**PS 20:3_20:4**

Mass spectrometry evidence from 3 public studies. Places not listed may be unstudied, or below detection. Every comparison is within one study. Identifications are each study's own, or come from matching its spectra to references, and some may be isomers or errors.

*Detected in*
• 17CM98 cells (Canis lupus familiaris) [1 study]
• Abram cells (Canis lupus familiaris) [1 study]
• Angus cells (Canis lupus familiaris) [1 study]
• Bliley cells (Canis lupus familiaris) [1 study]
• C2 cells (Canis lupus familiaris) [1 study]
• CML10C2 cells (Canis lupus familiaris) [1 study]
• CML6M cells (Canis lupus familiaris) [1 study]
• CMT12 cells (Canis lupus familiaris) [1 study]
• CMT27 cells (Canis lupus familiaris) [1 study]
• CTAC cells (Canis lupus familiaris) [1 study]
• Cindy-HSA cells (Canis lupus familiaris) [1 study]
• D17 cells (Canis lupus familiaris) [1 study]
• DH82 cells (Canis lupus familiaris) [1 study]
• Den-HSA cells (Canis lupus familiaris) [1 study]
• Gracie cells (Canis lupus familiaris) [1 study]
• HMPOS cells (Canis lupus familiaris) [1 study]
• Jones cells (Canis lupus familiaris) [1 study]
• Kinsey cells (Canis lupus familiaris) [1 study]
• McKinley cells (Canis lupus familiaris) [1 study]
• Moresco cells (Canis lupus familiaris) [1 study]
• Nike cells (Canis lupus familiaris) [1 study]
• OS24 cells (Canis lupus familiaris) [1 study]
• OSA8 cells (Canis lupus familiaris) [1 study]
• PARKS cells (Canis lupus familiaris) [1 study]
• SB cells (Canis lupus familiaris) [1 study]
• STSA-1 cells (Canis lupus familiaris) [1 study]
• Tyler1 cells (Canis lupus familiaris) [1 study]
• Tyler2 cells (Canis lupus familiaris) [1 study]
• Yamane cells (Canis lupus familiaris) [1 study]
• blood (Homo sapiens) [1 study]
• lung (Mus musculus) [1 study]
• lung (Mus musculus with Mycobacterium tuberculosis) [1 study]